**Proteome of mouse neural stem cells carrying degron-tagged Mettl9, vehicle-treated [1-212 of 3401]**

Mouse embryonic stem cells in which both copies of endogenous Mettl9 were tagged with an inducible degron were differentiated towards neural stem cells. These cultures received only the DMSO vehicle for 48 hours and were analysed as whole-cell extracts, serving as the untreated reference for acute METTL9 depletion.

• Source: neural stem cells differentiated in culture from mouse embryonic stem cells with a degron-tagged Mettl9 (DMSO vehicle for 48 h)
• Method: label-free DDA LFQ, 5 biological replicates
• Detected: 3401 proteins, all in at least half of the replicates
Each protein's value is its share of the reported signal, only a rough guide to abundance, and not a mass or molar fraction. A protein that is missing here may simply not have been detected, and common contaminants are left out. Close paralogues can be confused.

| rank | gene | description | amount (ppm) |
| --- | --- | --- | --- |
| 1 | Hist1h2bp/H2bc12/H2bc4/… | Histone H2B type 1-P | 39000 |
| 2 | H4c1 | Histone H4 | 18000 |
| 3 | H3c2/H3c1 | Histone H3.2 | 16000 |
| 4 | Actb/Actg1 | Actin, cytoplasmic 1 | 14000 |
| 5 | Vcp | Transitional endoplasmic reticulum ATPase | 14000 |
| 6 | Npm1 | Nucleophosmin | 12000 |
| 7 | Eef1a1/Eef1a2 | Elongation factor 1-alpha 1 | 11000 |
| 8 | H2ac20/Hist2h2aa1 | Histone H2A type 2-C | 11000 |
| 9 | Tuba1b | Tubulin alpha-1B chain | 10000 |
| 10 | H2ax | Histone H2AX | 9600 |
| 11 | Nme2 | Nucleoside diphosphate kinase B | 8700 |
| 12 | H1-2 | Histone H1.2 | 8500 |
| 13 | Ppia | Peptidyl-prolyl cis-trans isomerase A | 7700 |
| 14 | Gapdh | Glyceraldehyde-3-phosphate dehydrogenase | 7600 |
| 15 | Gnl3 | Guanine nucleotide-binding protein-like 3 | 7100 |
| 16 | Tubb4b | Tubulin beta-4B chain | 7000 |
| 17 | Hspa8 | Heat shock cognate 71 kDa protein | 6800 |
| 18 | Hsp90ab1 | Heat shock protein HSP 90-beta | 6600 |
| 19 | Eno1 | Alpha-enolase | 6300 |
| 20 | Ywhae | 14-3-3 protein epsilon | 5900 |
| 21 | Tubb5 | Tubulin beta-5 chain | 5900 |
| 22 | Prdx1 | Peroxiredoxin-1 | 5500 |
| 23 | Uba52/Rps27a/Ubb/… | Ubiquitin-ribosomal protein eL40 fusion protein | 5500 |
| 24 | Mcm2 | DNA replication licensing factor MCM2 | 4900 |
| 25 | Pkm | Pyruvate kinase PKM | 4500 |
| 26 | Ptma | Prothymosin alpha | 4300 |
| 27 | Eif4a1 | Eukaryotic initiation factor 4A-I | 3600 |
| 28 | H1-5 | Histone H1.5 | 3600 |
| 29 | Hnrnpa2b1 | Heterogeneous nuclear ribonucleoproteins A2/B1 | 3500 |
| 30 | Hnrnpa1 | Heterogeneous nuclear ribonucleoprotein A1 | 3500 |
| 31 | Eef2 | Elongation factor 2 | 3400 |
| 32 | Rplp1 | Large ribosomal subunit protein P1 | 3100 |
| 33 | Hmgb2 | High mobility group protein B2 | 3100 |
| 34 | Cfl1 | Cofilin-1 | 3100 |
| 35 | H1-1 | Histone H1.1 | 3000 |
| 36 | Rpl15 | Large ribosomal subunit protein eL15 | 2900 |
| 37 | Rps19 | Small ribosomal subunit protein eS19 | 2900 |
| 38 | Rpl19 | Large ribosomal subunit protein eL19 | 2800 |
| 39 | H1-4 | Histone H1.4 | 2800 |
| 40 | Ran/Rasl2-9 | GTP-binding nuclear protein Ran | 2800 |
| 41 | Pfn1 | Profilin-1 | 2800 |
| 42 | Rpl8 | Large ribosomal subunit protein uL2 | 2800 |
| 43 | Sumo2 | Small ubiquitin-related modifier 2 | 2700 |
| 44 | Ywhaz | 14-3-3 protein zeta/delta | 2700 |
| 45 | Hsp90aa1 | Heat shock protein HSP 90-alpha | 2600 |
| 46 | Rplp2 | Large ribosomal subunit protein P2 | 2600 |
| 47 | Rps11 | Small ribosomal subunit protein uS17 | 2600 |
| 48 | Hmgb1 | High mobility group protein B1 | 2600 |
| 49 | Rps7 | Small ribosomal subunit protein eS7 | 2600 |
| 50 | Tubb2b | Tubulin beta-2B chain | 2600 |
| 51 | Ncl | Nucleolin | 2600 |
| 52 | Set | Protein SET | 2500 |
| 53 | Rpl17 | Large ribosomal subunit protein uL22 | 2500 |
| 54 | Eif5a/Eif5a2 | Eukaryotic translation initiation factor 5A-1 | 2400 |
| 55 | Fkbp4 | Peptidyl-prolyl cis-trans isomerase FKBP4 | 2400 |
| 56 | Rps3a | Small ribosomal subunit protein eS1 | 2400 |
| 57 | Adss2 | Adenylosuccinate synthetase isozyme 2 | 2400 |
| 58 | Calm3/Calm2/Calm1/… | Calmodulin-3 | 2400 |
| 59 | Acta1/Actc1/Actg2/… | Actin, alpha skeletal muscle | 2400 |
| 60 | Rps23 | Small ribosomal subunit protein uS12 | 2400 |
| 61 | Hnrnpab | Heterogeneous nuclear ribonucleoprotein A/B | 2300 |
| 62 | Rpl7a | Large ribosomal subunit protein eL8 | 2200 |
| 63 | Rpl3 | Large ribosomal subunit protein uL3 | 2200 |
| 64 | Rpl6 | Large ribosomal subunit protein eL6 | 2200 |
| 65 | Zfhx3 | Zinc finger homeobox protein 3 | 2200 |
| 66 | Rpl18 | Large ribosomal subunit protein eL18 | 2200 |
| 67 | Hspd1 | 60 kDa heat shock protein, mitochondrial | 2200 |
| 68 | Rpl31 | Large ribosomal subunit protein eL31 | 2200 |
| 69 | Prdx2 | Peroxiredoxin-2 | 2100 |
| 70 | Rpl7 | Large ribosomal subunit protein uL30 | 2100 |
| 71 | Eef1b | Elongation factor 1-beta | 2100 |
| 72 | Serbp1 | SERPINE1 mRNA-binding protein 1 | 2100 |
| 73 | Rps9 | Small ribosomal subunit protein uS4 | 2000 |
| 74 | Pdzd2 | PDZ domain-containing protein 2 | 2000 |
| 75 | Atxn10 | Ataxin-10 | 2000 |
| 76 | Eef1g | Elongation factor 1-gamma | 1900 |
| 77 | Pgk1 | Phosphoglycerate kinase 1 | 1900 |
| 78 | Rps20 | Small ribosomal subunit protein uS10 | 1900 |
| 79 | Rpl36a | Large ribosomal subunit protein eL42 | 1900 |
| 80 | Prim2 | DNA primase large subunit | 1900 |
| 81 | Nap1l1 | Nucleosome assembly protein 1-like 1 | 1900 |
| 82 | Sod1 | Superoxide dismutase [Cu-Zn] | 1900 |
| 83 | Rpl4 | Large ribosomal subunit protein uL4 | 1900 |
| 84 | Mif | Macrophage migration inhibitory factor | 1900 |
| 85 | Stmn1 | Stathmin | 1800 |
| 86 | Nme1 | Nucleoside diphosphate kinase A | 1800 |
| 87 | Fabp5 | Fatty acid-binding protein 5 | 1800 |
| 88 | Hnrnpk | Heterogeneous nuclear ribonucleoprotein K | 1800 |
| 89 | P4hb | Protein disulfide-isomerase | 1800 |
| 90 | Tcp1 | T-complex protein 1 subunit alpha | 1800 |
| 91 | Rps25 | Small ribosomal subunit protein eS25 | 1700 |
| 92 | Tpt1 | Translationally-controlled tumor protein | 1700 |
| 93 | Rpl28 | Large ribosomal subunit protein eL28 | 1700 |
| 94 | Rplp0 | Large ribosomal subunit protein uL10 | 1700 |
| 95 | Tkt | Transketolase | 1700 |
| 96 | Hnrnpu | Heterogeneous nuclear ribonucleoprotein U | 1700 |
| 97 | Rps8 | Small ribosomal subunit protein eS8 | 1700 |
| 98 | Rb1cc1 | RB1-inducible coiled-coil protein 1 | 1600 |
| 99 | Hnrnph1 | Heterogeneous nuclear ribonucleoprotein H | 1600 |
| 100 | Cct8 | T-complex protein 1 subunit theta | 1600 |
| 101 | Pgam1 | Phosphoglycerate mutase 1 | 1600 |
| 102 | Rps3 | Small ribosomal subunit protein uS3 | 1600 |
| 103 | Hnrnpa0 | Heterogeneous nuclear ribonucleoprotein A0 | 1600 |
| 104 | Hnrnpa3 | Heterogeneous nuclear ribonucleoprotein A3 | 1600 |
| 105 | Aldoa | Fructose-bisphosphate aldolase A | 1600 |
| 106 | Hspa4 | Heat shock 70 kDa protein 4 | 1600 |
| 107 | Rps18 | Small ribosomal subunit protein uS13 | 1500 |
| 108 | Rps13 | Small ribosomal subunit protein uS15 | 1500 |
| 109 | Rps2 | Small ribosomal subunit protein uS5 | 1500 |
| 110 | Gdi2 | Rab GDP dissociation inhibitor beta | 1500 |
| 111 | Marcks | Myristoylated alanine-rich C-kinase substrate | 1500 |
| 112 | Rpl11 | Large ribosomal subunit protein uL5 | 1500 |
| 113 | Canx | Calnexin | 1500 |
| 114 | Rps4x | Small ribosomal subunit protein eS4 | 1500 |
| 115 | Txn | Thioredoxin | 1500 |
| 116 | Ranbp1 | Ran-specific GTPase-activating protein | 1500 |
| 117 | Hspa5 | Endoplasmic reticulum chaperone BiP | 1500 |
| 118 | Pds5a | Sister chromatid cohesion protein PDS5 homolog A | 1500 |
| 119 | Rps14 | Small ribosomal subunit protein uS11 | 1500 |
| 120 | Rpl27a | Large ribosomal subunit protein uL15 | 1500 |
| 121 | Dynll1 | Dynein light chain 1, cytoplasmic | 1500 |
| 122 | Tpi1 | Triosephosphate isomerase | 1500 |
| 123 | Ldha | L-lactate dehydrogenase A chain | 1500 |
| 124 | Pcbp1 | Poly(rC)-binding protein 1 | 1500 |
| 125 | Ttn | Titin | 1500 |
| 126 | Rpsa | Small ribosomal subunit protein uS2 | 1400 |
| 127 | Tmsb10 | Thymosin beta-10 | 1400 |
| 128 | Marcksl1 | MARCKS-related protein | 1400 |
| 129 | Fasn | Fatty acid synthase | 1400 |
| 130 | Ddx5 | Probable ATP-dependent RNA helicase DDX5 | 1400 |
| 131 | Rpl23a | Large ribosomal subunit protein uL23 | 1400 |
| 132 | Srsf2 | Serine/arginine-rich splicing factor 2 | 1400 |
| 133 | Rpl35a | Large ribosomal subunit protein eL33 | 1400 |
| 134 | Atp5f1b | ATP synthase F(1) complex catalytic subunit beta, mitochondrial | 1400 |
| 135 | Hnrnpl | Heterogeneous nuclear ribonucleoprotein L | 1400 |
| 136 | Ywhab | 14-3-3 protein beta/alpha | 1400 |
| 137 | Dpysl2 | Dihydropyrimidinase-related protein 2 | 1400 |
| 138 | Rpl13 | Large ribosomal subunit protein eL13 | 1400 |
| 139 | Rack1 | Small ribosomal subunit protein RACK1 | 1400 |
| 140 | Rpl5 | Large ribosomal subunit protein uL18 | 1400 |
| 141 | Stip1 | Stress-induced-phosphoprotein 1 | 1300 |
| 142 | Rpl30 | Large ribosomal subunit protein eL30 | 1300 |
| 143 | Rps5 | Small ribosomal subunit protein uS7 | 1300 |
| 144 | Slc25a4 | ADP/ATP translocase 1 | 1300 |
| 145 | Atp6v1a | V-type proton ATPase catalytic subunit A | 1300 |
| 146 | H2az2/H2az1 | Histone H2A.V | 1300 |
| 147 | Rpl26 | Large ribosomal subunit protein uL24 | 1300 |
| 148 | Vim | Vimentin | 1300 |
| 149 | Cct6a | T-complex protein 1 subunit zeta | 1300 |
| 150 | Ywhaq | 14-3-3 protein theta | 1300 |
| 151 | Rps26 | Small ribosomal subunit protein eS26 | 1300 |
| 152 | Rpl23 | Large ribosomal subunit protein uL14 | 1300 |
| 153 | Triobp | TRIO and F-actin-binding protein | 1300 |
| 154 | Sfpq | Splicing factor, proline- and glutamine-rich | 1300 |
| 155 | Eef1d | Elongation factor 1-delta | 1200 |
| 156 | Hnrnpf | Heterogeneous nuclear ribonucleoprotein F | 1200 |
| 157 | Fus | RNA-binding protein FUS | 1200 |
| 158 | Rpl18a | Large ribosomal subunit protein eL20 | 1200 |
| 159 | Rpl34 | Large ribosomal subunit protein eL34 | 1200 |
| 160 | Prdx4 | Peroxiredoxin-4 | 1200 |
| 161 | Rps17 | Small ribosomal subunit protein eS17 | 1200 |
| 162 | Rps28 | Small ribosomal subunit protein eS28 | 1200 |
| 163 | Cct5 | T-complex protein 1 subunit epsilon | 1200 |
| 164 | Acly | ATP-citrate synthase | 1200 |
| 165 | Hspe1 | 10 kDa heat shock protein, mitochondrial | 1200 |
| 166 | Ybx1 | Y-box-binding protein 1 | 1200 |
| 167 | Srsf7 | Serine/arginine-rich splicing factor 7 | 1200 |
| 168 | Pdia3 | Protein disulfide-isomerase A3 | 1200 |
| 169 | Rpl29 | Large ribosomal subunit protein eL29 | 1100 |
| 170 | Pebp1 | Phosphatidylethanolamine-binding protein 1 | 1100 |
| 171 | Cct2 | T-complex protein 1 subunit beta | 1100 |
| 172 | Usp48 | Ubiquitin carboxyl-terminal hydrolase 48 | 1100 |
| 173 | Rps27 | Small ribosomal subunit protein eS27 | 1100 |
| 174 | Cct4 | T-complex protein 1 subunit delta | 1100 |
| 175 | Lmnb1 | Lamin-B1 | 1100 |
| 176 | Rps6 | Small ribosomal subunit protein eS6 | 1100 |
| 177 | Hnrnpd | Heterogeneous nuclear ribonucleoprotein D0 | 1100 |
| 178 | Myef2 | Myelin expression factor 2 | 1100 |
| 179 | Hmgcs1 | Hydroxymethylglutaryl-CoA synthase, cytoplasmic | 1100 |
| 180 | Rpl21 | Large ribosomal subunit protein eL21 | 1100 |
| 181 | G3bp1 | Ras GTPase-activating protein-binding protein 1 | 1100 |
| 182 | Atp5f1a | ATP synthase F(1) complex subunit alpha, mitochondrial | 1000 |
| 183 | Rpl27 | Large ribosomal subunit protein eL27 | 1000 |
| 184 | Mybbp1a | Myb-binding protein 1A | 1000 |
| 185 | Mdh2 | Malate dehydrogenase, mitochondrial | 1000 |
| 186 | Ptbp1 | Polypyrimidine tract-binding protein 1 | 1000 |
| 187 | Impdh2 | Inosine-5'-monophosphate dehydrogenase 2 | 1000 |
| 188 | Kpnb1 | Importin subunit beta-1 | 1000 |
| 189 | Ahcy | Adenosylhomocysteinase | 1000 |
| 190 | Rpl10a | Large ribosomal subunit protein uL1 | 1000 |
| 191 | Trim28 | Transcription intermediary factor 1-beta | 1000 |
| 192 | Sash1 | SAM and SH3 domain-containing protein 1 | 1000 |
| 193 | Nasp | Nuclear autoantigenic sperm protein | 990 |
| 194 | Anp32b | Acidic leucine-rich nuclear phosphoprotein 32 family member B | 980 |
| 195 | Fbl | rRNA 2'-O-methyltransferase fibrillarin | 970 |
| 196 | Pcna | Proliferating cell nuclear antigen | 970 |
| 197 | Mat2a | S-adenosylmethionine synthase isoform type-2 | 970 |
| 198 | Rpl22 | Large ribosomal subunit protein eL22 | 940 |
| 199 | Arhgdia | Rho GDP-dissociation inhibitor 1 | 930 |
| 200 | Uggt1 | UDP-glucose:glycoprotein glucosyltransferase 1 | 930 |
| 201 | Alyref | THO complex subunit 4 | 920 |
| 202 | Rpl9 | Large ribosomal subunit protein uL6 | 910 |
| 203 | Naca | Nascent polypeptide-associated complex subunit alpha | 910 |
| 204 | Rpl10/Rpl10l | Large ribosomal subunit protein uL16 | 890 |
| 205 | Phb2 | Prohibitin-2 | 880 |
| 206 | Ptges3 | Prostaglandin E synthase 3 | 880 |
| 207 | Pabpc1 | Polyadenylate-binding protein 1 | 880 |
| 208 | Cse1l | Exportin-2 | 880 |
| 209 | Uba1 | Ubiquitin-like modifier-activating enzyme 1 | 880 |
| 210 | Rpl35 | Large ribosomal subunit protein uL29 | 880 |
| 211 | Rps16 | Small ribosomal subunit protein uS9 | 870 |
| 212 | Mdh1 | Malate dehydrogenase, cytoplasmic | 870 |

Histones, actin, tubulins, translation factors and chaperones dominate, as expected for dividing cells, and the nucleolar stem-cell protein nucleostemin (GNL3) is among the more abundant proteins.